## RPS14B, Small ribosomal subunit protein uS11B, Saccharomyces cerevisiae

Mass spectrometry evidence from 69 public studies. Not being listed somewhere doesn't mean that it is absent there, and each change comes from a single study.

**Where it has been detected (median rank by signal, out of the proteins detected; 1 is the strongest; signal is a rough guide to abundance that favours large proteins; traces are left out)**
- cultured cells	no. 160 of 3100 (56 studies, middle half 69 to 530)
- meiotic cells	no. 230 of 2600 (1 study)
- yeast bread (Triticum aestivum with Saccharomyces cerevisiae)	no. 320 of 1400 (1 study)

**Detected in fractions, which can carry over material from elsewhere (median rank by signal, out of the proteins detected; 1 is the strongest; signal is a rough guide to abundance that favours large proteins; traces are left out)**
- cultured cells, insoluble fraction	no. 23 of 1700 (2 studies, 4 to 42)
- cultured cells, crude membranes	no. 42 of 3500 (1 study)
- cultured cells, nucleus	no. 54 of 3400 (2 studies, 34 to 73)
- cultured cells, carbonate-washed membranes	no. 130 of 2900 (1 study)
- cultured cells, chromatin	no. 160 of 4000 (1 study)
- cultured cells, mitochondria	no. 190 of 3500 (2 studies, 99 to 280)
- cultured cells, vacuoles	no. 260 of 2000 (1 study)
- cultured cells, soluble fraction	no. 330 of 2400 (2 studies, 210 to 440)

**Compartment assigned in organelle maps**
- ribosome	yeast cells

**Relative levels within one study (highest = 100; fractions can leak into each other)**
- fractions of cultured cells: crude membranes 100, whole 57, carbonate-washed membranes 56, ER membranes, Rtn1 immunoisolation 19
- fractions of cultured cells: 100 kDa filter retentate 100, 50 kDa filter retentate 5, 30 kDa filter retentate 3

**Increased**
- 42 °C for 60 min vs 25 °C, wild type — Saccharomyces cerevisiae cells — 1.6× (n=3)
- 2 h recovery vs YPE growth, wild type — Saccharomyces cerevisiae cells — 1.6× (n=3)

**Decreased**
- npy1 deletion vs wild type — BY4742 yeast cells grown in YPD medium — 1.6× (n=3)
- rrp6 deletion vs wild type, both naive — Saccharomyces cerevisiae BY4741 rrp6 deletion cells vs Saccharomyces cerevisiae BY4741 wild-type cells — 1.5× (n=4)
- 8 mM DTT (2 h) vs untreated — whole-cell homogenate of Saccharomyces cerevisiae (strain SSY122) cells grown in SCD medium — 1.8× (n=3)
- ethanol vs glucose as carbon source, wild type — Saccharomyces cerevisiae cells — 2.1× (n=4)

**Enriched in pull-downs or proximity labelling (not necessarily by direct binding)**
- Dhh1-TAP pull-down vs total extract — TAP-tag purifications from Saccharomyces cerevisiae cells vs total protein extract of Saccharomyces cerevisiae cells — 2.7× (n=3)
- Myc-tagged wild-type Stm1 pull-down vs control pull-down — anti-Myc pull-downs from Saccharomyces cerevisiae cells — 45× (n=3)
- Myc-tagged N-terminal deletion Stm1 pull-down vs control pull-down — anti-Myc pull-downs from Saccharomyces cerevisiae cells — 35× (n=3)
- Prp43-TAP pull-down vs untagged control pull-down — TAP pull-downs from Saccharomyces cerevisiae BY4741 cells grown in YPD — 9× (n=4)